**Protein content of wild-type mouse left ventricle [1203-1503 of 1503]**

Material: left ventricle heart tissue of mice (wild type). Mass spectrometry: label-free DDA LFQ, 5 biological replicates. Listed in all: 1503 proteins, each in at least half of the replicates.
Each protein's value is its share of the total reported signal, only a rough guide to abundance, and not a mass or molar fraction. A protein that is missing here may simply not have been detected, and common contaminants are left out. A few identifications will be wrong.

Skt (Sickle tail protein): 12 ppm, found in 3 of 5; Mrpl1 (Large ribosomal subunit protein uL1m): 12 ppm, found in 4 of 5; Rpl19 (Large ribosomal subunit protein eL19): 12 ppm, found in 3 of 5; Cryz (Quinone oxidoreductase): 12 ppm, found in 4 of 5; Gstm7 (Glutathione S-transferase Mu 7): 12 ppm; Inhca (Inhibitor of carbonic anhydrase): 11 ppm, found in 4 of 5; Sec23a (Protein transport protein Sec23A): 11 ppm; Copa (Coatomer subunit alpha): 11 ppm; Cbx3 (Chromobox protein homolog 3): 11 ppm; Map2k2 (Dual specificity mitogen-activated protein kinase kinase 2): 11 ppm, found in 4 of 5; Tollip (Toll-interacting protein): 11 ppm, found in 4 of 5; Mtch1 (Mitochondrial carrier homolog 1): 11 ppm, found in 3 of 5.
Rpl3 (Large ribosomal subunit protein uL3): 11 ppm; Atp6v1b2 (V-type proton ATPase subunit B, brain isoform): 11 ppm; Lyrm4 (LYR motif-containing protein 4): 11 ppm; Ppm1a (Protein phosphatase 1A): 11 ppm, found in 3 of 5; Dmac2l (ATP synthase subunit s, mitochondrial): 11 ppm; Copb1 (Coatomer subunit beta): 11 ppm, found in 4 of 5; Svil (Supervillin): 11 ppm; Pdia4 (Protein disulfide-isomerase A4): 11 ppm; Pptc7 (Protein phosphatase PTC7 homolog): 11 ppm; Cfb (Complement factor B): 11 ppm, found in 4 of 5; Slk (STE20-like serine/threonine-protein kinase): 11 ppm, found in 4 of 5; Dhdh (Trans-1,2-dihydrobenzene-1,2-diol dehydrogenase): 11 ppm.
Mrps23 (Small ribosomal subunit protein mS23): 11 ppm; Banf1 (Barrier-to-autointegration factor): 11 ppm; Cobll1 (Cordon-bleu protein-like 1): 11 ppm; Myh10 (Myosin-10): 11 ppm; Ndufaf4 (NADH dehydrogenase [ubiquinone] 1 alpha subcomplex assembly factor 4): 11 ppm; Rpl27 (Large ribosomal subunit protein eL27): 11 ppm; Csrp2 (Cysteine and glycine-rich protein 2): 11 ppm, found in 3 of 5; Aars1 (Alanine--tRNA ligase, cytoplasmic): 11 ppm; Ighg1 (Ig gamma-1 chain C region secreted form): 11 ppm, found in 4 of 5; Capza1 (F-actin-capping protein subunit alpha-1): 11 ppm; Dnajb4 (DnaJ homolog subfamily B member 4): 11 ppm; Scrn2 (Secernin-2): 11 ppm.
Spg7 (Mitochondrial inner membrane m-AAA protease component paraplegin): 11 ppm; Ptrh2 (Peptidyl-tRNA hydrolase 2, mitochondrial): 11 ppm; Rab21 (Ras-related protein Rab-21): 10 ppm; Atpaf1 (ATP synthase mitochondrial F1 complex assembly factor 1): 10 ppm; Wars1 (Tryptophan--tRNA ligase, cytoplasmic): 10 ppm; Crk (Adapter molecule crk): 10 ppm; Aldh1a1 (Aldehyde dehydrogenase 1A1): 10 ppm; Pdp1 ([Pyruvate dehydrogenase [acetyl-transferring]]-phosphatase 1, mitochondrial): 10 ppm, found in 3 of 5; Cops8 (COP9 signalosome complex subunit 8): 10 ppm, found in 4 of 5; Sars1 (Serine--tRNA ligase, cytoplasmic): 10 ppm, found in 4 of 5; Tbrg4 (FAST kinase domain-containing protein 4): 10 ppm; Gps1 (COP9 signalosome complex subunit 1): 10 ppm.
Etf1 (Eukaryotic peptide chain release factor subunit 1): 10 ppm; Eif3c (Eukaryotic translation initiation factor 3 subunit C): 10 ppm, found in 4 of 5; Gls (Glutaminase kidney isoform, mitochondrial): 10 ppm; Hdhd5 (Haloacid dehalogenase-like hydrolase domain-containing 5): 10 ppm; Rps23 (Small ribosomal subunit protein uS12): 10 ppm; Pea15 (Astrocytic phosphoprotein PEA-15): 10 ppm; Lypla2 (Acyl-protein thioesterase 2): 10 ppm; Mecp2 (Methyl-CpG-binding protein 2): 10 ppm; Snap23 (Synaptosomal-associated protein 23): 10 ppm; Ddost (Dolichyl-diphosphooligosaccharide--protein glycosyltransferase 48 kDa subunit): 10 ppm; Atp6v1a (V-type proton ATPase catalytic subunit A): 10 ppm, found in 4 of 5; Bgn (Biglycan): 10 ppm, found in 4 of 5.
Apmap (Adipocyte plasma membrane-associated protein): 10 ppm; Psmb3 (Proteasome subunit beta type-3): 10 ppm; Eif3j2/Eif3j1 (Eukaryotic translation initiation factor 3 subunit J-B): 10 ppm, found in 4 of 5; Cops3 (COP9 signalosome complex subunit 3): 9.9 ppm, found in 4 of 5; Eif5 (Eukaryotic translation initiation factor 5): 9.9 ppm, found in 4 of 5; Cab39 (Calcium-binding protein 39): 9.8 ppm, found in 4 of 5; Ctsz (Cathepsin Z): 9.8 ppm, found in 4 of 5; Hmox2 (Heme oxygenase 2): 9.8 ppm; Caprin1 (Caprin-1): 9.8 ppm; Sh3bgrl (Adapter Sh3bgrl): 9.7 ppm; Cmc1 (COX assembly mitochondrial protein homolog): 9.7 ppm; Fdxr (NADPH:adrenodoxin oxidoreductase, mitochondrial): 9.7 ppm.
Snx3 (Sorting nexin-3): 9.6 ppm; Tuba1c (Tubulin alpha-1C chain): 9.6 ppm, found in 4 of 5; Nono (Non-POU domain-containing octamer-binding protein): 9.6 ppm, found in 3 of 5; RTRAF (RNA transcription, translation and transport factor protein): 9.5 ppm; Inpp5a (Inositol polyphosphate-5-phosphatase A): 9.5 ppm; Rcsd1 (CapZ-interacting protein): 9.5 ppm, found in 3 of 5; Syne1 (Nesprin-1): 9.4 ppm, found in 4 of 5; Arpc5l (Actin-related protein 2/3 complex subunit 5-like protein): 9.4 ppm; Snrpd3 (Small nuclear ribonucleoprotein Sm D3): 9.4 ppm; Fam210a (Protein FAM210A): 9.4 ppm, found in 4 of 5; Ptcd3 (Small ribosomal subunit protein mS39): 9.4 ppm, found in 4 of 5; Mrpl46 (Large ribosomal subunit protein mL46): 9.3 ppm.
Sec31a (Protein transport protein Sec31A): 9.3 ppm; Dpp3 (Dipeptidyl peptidase 3): 9.3 ppm; Mrps35 (Small ribosomal subunit protein mS35): 9.2 ppm; Rbm24/Rbm38 (RNA-binding protein 24): 9.2 ppm; Clint1 (Clathrin interactor 1): 9.1 ppm, found in 4 of 5; Khsrp (Far upstream element-binding protein 2): 8.9 ppm, found in 4 of 5; Camk2g (Calcium/calmodulin-dependent protein kinase type II subunit gamma): 8.9 ppm; Hspa12b (Heat shock 70 kDa protein 12B): 8.9 ppm, found in 4 of 5; Rbm3 (RNA-binding protein 3): 8.9 ppm, found in 3 of 5; Purb (Transcriptional regulator protein Pur-beta): 8.9 ppm; Cul5 (Cullin-5): 8.8 ppm; Bckdk (Branched-chain alpha-ketoacid dehydrogenase kinase): 8.8 ppm.
Hsph1 (Heat shock protein 105 kDa): 8.8 ppm, found in 4 of 5; Khdrbs1 (KH domain-containing, RNA-binding, signal transduction-associated protein 1): 8.8 ppm; Mrps27 (Small ribosomal subunit protein mS27): 8.8 ppm; Tmx2 (Thioredoxin-related transmembrane protein 2): 8.7 ppm, found in 4 of 5; Pafah1b2 (Platelet-activating factor acetylhydrolase IB subunit alpha2): 8.7 ppm, found in 4 of 5; Romo1 (Reactive oxygen species modulator 1): 8.7 ppm, found in 3 of 5; Bcs1l (Mitochondrial chaperone BCS1): 8.7 ppm; Pm20d2 (Xaa-Arg dipeptidase): 8.7 ppm; Rpl28 (Large ribosomal subunit protein eL28): 8.6 ppm, found in 4 of 5; Podxl (Podocalyxin): 8.6 ppm, found in 4 of 5; Lman2 (Vesicular integral-membrane protein VIP36): 8.6 ppm; Aldh7a1 (Alpha-aminoadipic semialdehyde dehydrogenase): 8.6 ppm.
Aspn (Asporin): 8.6 ppm, found in 3 of 5; Hars1 (Histidine--tRNA ligase, cytoplasmic): 8.5 ppm, found in 4 of 5; Nadk2 (NAD kinase 2, mitochondrial): 8.5 ppm, found in 4 of 5; Cenpv (Centromere protein V): 8.4 ppm; Stk39 (STE20/SPS1-related proline-alanine-rich protein kinase): 8.4 ppm, found in 4 of 5; Gda (Guanine deaminase): 8.3 ppm, found in 4 of 5; Prkaa2 (5'-AMP-activated protein kinase catalytic subunit alpha-2): 8.3 ppm; Igkc (Immunoglobulin kappa constant): 8.2 ppm, found in 4 of 5; Hmbs (Porphobilinogen deaminase): 8.2 ppm; S100a10 (Protein S100-A10): 8.1 ppm, found in 3 of 5; Rbbp7 (Histone-binding protein RBBP7): 8.1 ppm, found in 4 of 5; Mrps9 (Small ribosomal subunit protein uS9m): 8.1 ppm.
Pcnp (PEST proteolytic signal-containing nuclear protein): 8.1 ppm, found in 3 of 5; Fubp1 (Far upstream element-binding protein 1): 8 ppm, found in 4 of 5; Snd1 (Staphylococcal nuclease domain-containing protein 1): 8 ppm, found in 4 of 5; Tst (Thiosulfate sulfurtransferase): 8 ppm, found in 3 of 5; Eif4e (Eukaryotic translation initiation factor 4E): 8 ppm, found in 3 of 5; Lin7c/Lin7a (Protein lin-7 homolog C): 8 ppm, found in 4 of 5; Popdc2 (Popeye domain-containing protein 2): 7.9 ppm; Tbcb (Tubulin-folding cofactor B): 7.9 ppm, found in 4 of 5; Tbca (Tubulin-specific chaperone A): 7.9 ppm, found in 3 of 5; Fetub (Fetuin-B): 7.9 ppm, found in 3 of 5; Prpf19 (Pre-mRNA-processing factor 19): 7.8 ppm, found in 4 of 5; Fhod3 (FH1/FH2 domain-containing protein 3): 7.7 ppm, found in 4 of 5.
Atpaf2 (ATP synthase mitochondrial F1 complex assembly factor 2): 7.7 ppm; Dhx9 (ATP-dependent RNA helicase A): 7.7 ppm, found in 4 of 5; Clta (Clathrin light chain A): 7.7 ppm, found in 3 of 5; Sacm1l (Phosphatidylinositol-3-phosphatase SAC1): 7.7 ppm, found in 4 of 5; Trip10 (Cdc42-interacting protein 4): 7.6 ppm, found in 4 of 5; Timmdc1 (Complex I assembly factor TIMMDC1, mitochondrial): 7.6 ppm, found in 3 of 5; Gsk3b (Glycogen synthase kinase-3 beta): 7.6 ppm, found in 4 of 5; Mrpl41 (Large ribosomal subunit protein mL41): 7.6 ppm; Vat1 (Synaptic vesicle membrane protein VAT-1 homolog): 7.5 ppm, found in 4 of 5; Mcat (Malonyl-CoA-acyl carrier protein transacylase, mitochondrial): 7.5 ppm; Gfm2 (Ribosome-releasing factor 2, mitochondrial): 7.5 ppm, found in 4 of 5; Sco1 (Protein SCO1 homolog, mitochondrial): 7.5 ppm, found in 3 of 5.
Btf3l4 (Transcription factor BTF3 homolog 4): 7.4 ppm, found in 3 of 5; Maip1 (m-AAA protease-interacting protein 1, mitochondrial): 7.4 ppm; Ap2a1 (AP-2 complex subunit alpha-1): 7.4 ppm; Ufm1 (Ubiquitin-fold modifier 1): 7.4 ppm; Kras/Nras (GTPase KRas): 7.3 ppm; Srsf2 (Serine/arginine-rich splicing factor 2): 7.3 ppm, found in 3 of 5; Psmd9 (26S proteasome non-ATPase regulatory subunit 9): 7.2 ppm, found in 4 of 5; Myl12b (Myosin regulatory light chain 12B): 7.2 ppm, found in 3 of 5; Cpped1 (Serine/threonine-protein phosphatase CPPED1): 7.2 ppm; Nucb1 (Nucleobindin-1): 7.2 ppm, found in 3 of 5; Mrps7 (Small ribosomal subunit protein uS7m): 7.1 ppm; Actr1a (Alpha-centractin): 7.1 ppm, found in 3 of 5.
Cbr2 (Carbonyl reductase [NADPH] 2): 7 ppm, found in 4 of 5; Parva (Alpha-parvin): 7 ppm; Akap1 (A-kinase anchor protein 1, mitochondrial): 7 ppm, found in 3 of 5; Jpt1 (Jupiter microtubule associated homolog 1): 7 ppm, found in 3 of 5; Agpat3 (1-acyl-sn-glycerol-3-phosphate acyltransferase gamma): 7 ppm, found in 4 of 5; Afm (Afamin): 7 ppm, found in 3 of 5; Eif3e (Eukaryotic translation initiation factor 3 subunit E): 6.9 ppm; Timm23 (Mitochondrial import inner membrane translocase subunit Tim23): 6.9 ppm, found in 4 of 5; Lrpap1 (Alpha-2-macroglobulin receptor-associated protein): 6.9 ppm; Fscn1 (Fascin): 6.8 ppm, found in 4 of 5; Tigar (Fructose-2,6-bisphosphatase TIGAR): 6.8 ppm, found in 4 of 5; Arpc1b (Actin-related protein 2/3 complex subunit 1B): 6.6 ppm, found in 3 of 5.
Ddx6 (Probable ATP-dependent RNA helicase DDX6): 6.6 ppm, found in 4 of 5; Prkag1 (5'-AMP-activated protein kinase subunit gamma-1): 6.6 ppm; Rps29 (Small ribosomal subunit protein uS14): 6.6 ppm, found in 3 of 5; Sco2 (Protein SCO2 homolog, mitochondrial): 6.6 ppm, found in 3 of 5; Cavin3 (Caveolae-associated protein 3): 6.5 ppm, found in 4 of 5; FAM120A (Constitutive coactivator of PPAR-gamma-like protein 1): 6.4 ppm; Hspb3 (Heat shock protein beta-3): 6.4 ppm, found in 3 of 5; Csnk2a1 (Casein kinase II subunit alpha): 6.4 ppm; Hnrnpdl (Heterogeneous nuclear ribonucleoprotein D-like): 6.4 ppm, found in 4 of 5; Rpl31 (Large ribosomal subunit protein eL31): 6.4 ppm, found in 3 of 5; Pls3 (Plastin-3): 6.3 ppm, found in 3 of 5; Lzic (Protein LZIC): 6.3 ppm, found in 3 of 5.
Clic5 (Chloride intracellular channel protein 5): 6.3 ppm, found in 3 of 5; Efhd2 (EF-hand domain-containing protein D2): 6.2 ppm, found in 3 of 5; Bzw2 (eIF5-mimic protein 1): 6.1 ppm; Spag9 (C-Jun-amino-terminal kinase-interacting protein 4): 6.1 ppm, found in 3 of 5; Erp29 (Endoplasmic reticulum resident protein 29): 6.1 ppm, found in 4 of 5; Apoc3 (Apolipoprotein C-III): 6.1 ppm, found in 4 of 5; Pfdn2 (Prefoldin subunit 2): 6 ppm; Stoml2 (Stomatin-like protein 2, mitochondrial): 6 ppm, found in 4 of 5; Srprb (Signal recognition particle receptor subunit beta): 6 ppm, found in 4 of 5; Grsf1 (G-rich sequence factor 1): 6 ppm; Arf4 (ADP-ribosylation factor 4): 5.9 ppm, found in 3 of 5; Nt5c2 (Cytosolic purine 5'-nucleotidase): 5.9 ppm, found in 4 of 5.
Ca4 (Carbonic anhydrase 4): 5.9 ppm, found in 4 of 5; Ehbp1l1 (EH domain-binding protein 1-like protein 1): 5.9 ppm, found in 3 of 5; Lman1 (Protein ERGIC-53): 5.9 ppm, found in 3 of 5; Pbxip1 (Pre-B-cell leukemia transcription factor-interacting protein 1): 5.9 ppm, found in 3 of 5; Kpna4 (Importin subunit alpha-3): 5.8 ppm, found in 4 of 5; Npepl1 (Probable aminopeptidase NPEPL1): 5.8 ppm, found in 3 of 5; Pcyox1 (Prenylcysteine oxidase 1): 5.8 ppm, found in 3 of 5; Tmem109 (Voltage-gated monoatomic cation channel TMEM109): 5.7 ppm, found in 3 of 5; Blmh (Bleomycin hydrolase): 5.7 ppm, found in 3 of 5; Chp1 (Calcineurin B homologous protein 1): 5.7 ppm; Ctnnd1 (Catenin delta-1): 5.6 ppm, found in 3 of 5; S100a11 (Protein S100-A11): 5.6 ppm.
Mmab (Corrinoid adenosyltransferase MMAB): 5.6 ppm, found in 4 of 5; H2-Q10 (H-2 class I histocompatibility antigen, Q10 alpha chain): 5.6 ppm, found in 3 of 5; Isca1 (Iron-sulfur cluster assembly 1 homolog, mitochondrial): 5.6 ppm, found in 3 of 5; Cd47 (Leukocyte surface antigen CD47): 5.6 ppm, found in 4 of 5; Ube2d3/Ube2d2 (Ubiquitin-conjugating enzyme E2 D3): 5.6 ppm, found in 3 of 5; Chmp4b (Charged multivesicular body protein 4b): 5.5 ppm, found in 3 of 5; Hdhd3 (Haloacid dehalogenase-like hydrolase domain-containing protein 3): 5.5 ppm, found in 4 of 5; Mrpl28 (Large ribosomal subunit protein bL28m): 5.5 ppm, found in 4 of 5; Cpox (Oxygen-dependent coproporphyrinogen-III oxidase, mitochondrial): 5.5 ppm, found in 3 of 5; Rhot1 (Mitochondrial Rho GTPase 1): 5.5 ppm, found in 4 of 5; Mrps26 (Small ribosomal subunit protein mS26): 5.4 ppm, found in 4 of 5; Erp44 (Endoplasmic reticulum resident protein 44): 5.4 ppm, found in 3 of 5.
Rdh14 (Retinol dehydrogenase 14): 5.3 ppm, found in 4 of 5; Rpl38 (Large ribosomal subunit protein eL38): 5.3 ppm; Emd (Emerin): 5.3 ppm, found in 3 of 5; Rdh13 (Retinol dehydrogenase 13): 5.3 ppm, found in 3 of 5; Ank1 (Ankyrin-1): 5.2 ppm, found in 3 of 5; Ppp5c (Serine/threonine-protein phosphatase 5): 5.1 ppm, found in 3 of 5; Rpl7a (Large ribosomal subunit protein eL8): 5.1 ppm, found in 3 of 5; Oplah (5-oxoprolinase): 5.1 ppm, found in 3 of 5; Vwa1 (von Willebrand factor A domain-containing protein 1): 5.1 ppm, found in 4 of 5; Mrpl21 (Large ribosomal subunit protein bL21m): 5 ppm, found in 4 of 5; Postn (Periostin): 5 ppm, found in 3 of 5; Gspt1 (Eukaryotic peptide chain release factor GTP-binding subunit ERF3A): 5 ppm, found in 3 of 5.
Srsf1 (Serine/arginine-rich splicing factor 1): 4.9 ppm, found in 3 of 5; Rab3a (Ras-related protein Rab-3A): 4.9 ppm, found in 3 of 5; Hddc3 (Guanosine-3',5'-bis(diphosphate) 3'-pyrophosphohydrolase MESH1): 4.9 ppm, found in 3 of 5; Myl1 (Myosin light chain 1/3, skeletal muscle isoform): 4.9 ppm, found in 3 of 5; Aamdc (Mth938 domain-containing protein): 4.9 ppm, found in 3 of 5; Stx12 (Syntaxin-12): 4.9 ppm, found in 3 of 5; Ecsit (Evolutionarily conserved signaling intermediate in Toll pathway, mitochondrial): 4.9 ppm, found in 3 of 5; Fitm1 (Fat storage-inducing transmembrane protein 1): 4.9 ppm, found in 4 of 5; Abhd10 (Palmitoyl-protein thioesterase ABHD10, mitochondrial): 4.8 ppm, found in 3 of 5; Mtfr1l (Mitochondrial fission regulator 1-like): 4.7 ppm, found in 3 of 5; Mcts1 (Malignant T-cell-amplified sequence 1): 4.7 ppm, found in 3 of 5; Rock2 (Rho-associated protein kinase 2): 4.7 ppm, found in 3 of 5.
Timm21 (Mitochondrial import inner membrane translocase subunit Tim21): 4.7 ppm, found in 3 of 5; Rbbp9 (Serine hydrolase RBBP9): 4.7 ppm, found in 3 of 5; Rad23a (UV excision repair protein RAD23 homolog A): 4.6 ppm, found in 3 of 5; Aprt (Adenine phosphoribosyltransferase): 4.6 ppm, found in 3 of 5; Pdxk (Pyridoxal kinase): 4.6 ppm, found in 3 of 5; Cuta (Protein CutA): 4.5 ppm, found in 3 of 5; Cops6 (COP9 signalosome complex subunit 6): 4.5 ppm, found in 3 of 5; Ivns1abp (Influenza virus NS1A-binding protein homolog): 4.5 ppm, found in 3 of 5; Ly6c1/Ly6c2 (Lymphocyte antigen 6C1): 4.5 ppm, found in 3 of 5; Nudt7 (Peroxisomal coenzyme A diphosphatase NUDT7): 4.5 ppm, found in 4 of 5; Dctn3 (Dynactin subunit 3): 4.4 ppm, found in 3 of 5; Cisd2 (CDGSH iron-sulfur domain-containing protein 2): 4.4 ppm, found in 3 of 5.
Arpp19 (cAMP-regulated phosphoprotein 19): 4.3 ppm, found in 3 of 5; Ruvbl2 (RuvB-like 2): 4.3 ppm, found in 4 of 5; Mars1 (Methionine--tRNA ligase, cytoplasmic): 4.3 ppm, found in 4 of 5; Poldip2 (Polymerase delta-interacting protein 2): 4.3 ppm, found in 3 of 5; Snrpd1 (Small nuclear ribonucleoprotein Sm D1): 4.2 ppm, found in 4 of 5; Dcun1d2 (DCN1-like protein 2): 4.2 ppm, found in 3 of 5; Pecam1 (Platelet endothelial cell adhesion molecule): 4.2 ppm, found in 3 of 5; Esyt1 (Extended synaptotagmin-1): 4.1 ppm, found in 3 of 5; Get3 (ATPase GET3): 4.1 ppm, found in 3 of 5; Qki (KH domain-containing RNA-binding protein QKI): 3.9 ppm, found in 3 of 5; Arpc5 (Actin-related protein 2/3 complex subunit 5): 3.8 ppm, found in 3 of 5; Coq4 (Ubiquinone biosynthesis protein COQ4 homolog, mitochondrial): 3.8 ppm, found in 4 of 5.
Mcam (Cell surface glycoprotein MUC18): 3.8 ppm, found in 3 of 5; Lmcd1 (LIM and cysteine-rich domains protein 1): 3.8 ppm, found in 3 of 5; Tspo (Translocator protein): 3.8 ppm, found in 3 of 5; Klc2 (Kinesin light chain 2): 3.7 ppm, found in 3 of 5; Myl4 (Myosin light chain 4): 3.7 ppm, found in 4 of 5; Tecrl (Trans-2,3-enoyl-CoA reductase-like): 3.7 ppm, found in 3 of 5; Rhot2 (Mitochondrial Rho GTPase 2): 3.6 ppm, found in 3 of 5; Hint3 (Adenosine 5'-monophosphoramidase HINT3): 3.5 ppm, found in 3 of 5; Rps24 (Small ribosomal subunit protein eS24): 3.5 ppm, found in 3 of 5; Sirt3 (NAD-dependent protein deacetylase sirtuin-3): 3.5 ppm, found in 3 of 5; Sms (Spermine synthase): 3.4 ppm, found in 3 of 5; Iars1 (Isoleucine--tRNA ligase, cytoplasmic): 3.3 ppm, found in 3 of 5.
Vbp1 (Prefoldin subunit 3): 3.3 ppm, found in 3 of 5; Abce1 (ATP-binding cassette sub-family E member 1): 3.3 ppm, found in 3 of 5; Abcd3 (ATP-binding cassette sub-family D member 3): 3.3 ppm, found in 3 of 5; Mrpl37 (Large ribosomal subunit protein mL37): 3.2 ppm, found in 3 of 5; Xirp2 (Xin actin-binding repeat-containing protein 2): 3.2 ppm, found in 4 of 5; Cdh5 (Cadherin-5): 3.2 ppm, found in 3 of 5; Bag6 (Large proline-rich protein BAG6): 3.1 ppm, found in 3 of 5; Tmx1 (Thioredoxin-related transmembrane protein 1): 3.1 ppm, found in 3 of 5; Map7d1 (MAP7 domain-containing protein 1): 3.1 ppm, found in 3 of 5; Thbs1 (Thrombospondin-1): 3.1 ppm, found in 3 of 5; Scamp3 (Secretory carrier-associated membrane protein 3): 3.1 ppm, found in 3 of 5; Pank4 (4'-phosphopantetheine phosphatase): 3.1 ppm, found in 3 of 5.
Rnls (Renalase): 3 ppm, found in 3 of 5; Ltbp4 (Latent-transforming growth factor beta-binding protein 4): 3 ppm, found in 3 of 5; Rrad (GTP-binding protein RAD): 3 ppm, found in 3 of 5; Phyh (Phytanoyl-CoA dioxygenase, peroxisomal): 3 ppm, found in 3 of 5; Fhl3 (Four and a half LIM domains protein 3): 2.9 ppm, found in 3 of 5; Cnpy2 (Protein canopy homolog 2): 2.8 ppm, found in 3 of 5; Cygb (Cytoglobin): 2.8 ppm, found in 3 of 5; Ddx17 (Probable ATP-dependent RNA helicase DDX17): 2.8 ppm, found in 3 of 5; Mrps30 (Large ribosomal subunit protein mL65): 2.7 ppm, found in 3 of 5; Pfdn5 (Prefoldin subunit 5): 2.6 ppm, found in 3 of 5; Mrpl15 (Large ribosomal subunit protein uL15m): 2.6 ppm, found in 3 of 5; Prmt1/Prmt8 (Protein arginine N-methyltransferase 1): 1.7 ppm, found in 3 of 5.
Tppp3 (Tubulin polymerization-promoting protein family member 3): 1.4 ppm, found in 3 of 5.